# CELE_M142.5 – AD domain-containing protein, Caenorhabditis elegans

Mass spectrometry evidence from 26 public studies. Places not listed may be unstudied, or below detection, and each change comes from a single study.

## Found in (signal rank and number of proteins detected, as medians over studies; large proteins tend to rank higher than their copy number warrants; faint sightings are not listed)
* whole worm — #280 of 1400 (1 study)
* gonad — #770 of 2500 (1 study)
* whole body — #1100 of 4900 (6 studies, 690 to 1500)
* whole animal — #1000 of 4300 (3 studies, 860 to 1300)
* young adult — #1200 of 5200 (2 studies, 780 to 1500)
* whole organism — #1400 of 4100 (6 studies, 810 to 1600)
* embryo — #1100 of 1900 (1 study)
* adult worm — #1200 of 2100 (1 study)
* dauer larva — #1600 of 3100 (1 study)
* larva — #2300 of 3300 (1 study)

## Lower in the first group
* insoluble fraction of lysate from non-synchronized hsp-17 deletion Caenorhabditis elegans heated at 37 °C | added Hsp16.2 vs no added chaperone | 3.2× (n=4)
* insoluble fraction of lysate from non-synchronized hsp-17 deletion Caenorhabditis elegans heated at 37 °C | added Sip1 vs no added chaperone | 3.1× (n=4)

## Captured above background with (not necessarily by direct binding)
* GFP-Trap pull-downs from Caenorhabditis elegans | GCN-1 pull-down vs N2 control | 2.2× (n=3)
* TurboID proximity-labelling pull-downs from adult Caenorhabditis elegans | TurboID::PRG-1 pull-down vs TurboID::PIE-1 3'UTR control | 2.9× (n=3)
* anti-GFP immunoprecipitates from Caenorhabditis elegans animals | ENDU-2::EGFP pull-down vs control pull-down | quantified only in ENDU-2 IP (n=2)

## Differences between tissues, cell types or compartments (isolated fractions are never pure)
* Caenorhabditis elegans | gonad vs intestine, single-worm tissue | 6.8× higher (n=6)
* Caenorhabditis elegans | gonad vs intestine, tissue pooled from five worms | 1.9× higher (n=4)
* Caenorhabditis elegans | gonad vs intestine | 4.1× higher (n=3)